## Mytilus galloprovincialis MGAL_10B022044 Band 7 domain-containing protein [A0A8B6CWV3]

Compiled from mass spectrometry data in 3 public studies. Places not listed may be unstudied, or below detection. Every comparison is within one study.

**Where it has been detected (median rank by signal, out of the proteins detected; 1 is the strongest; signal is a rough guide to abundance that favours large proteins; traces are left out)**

  hemocytes	rank 170 of 1100 (1 study)
  gill	rank 370 of 3600 (1 study)
  oocytes	rank 450 of 2700 (1 study)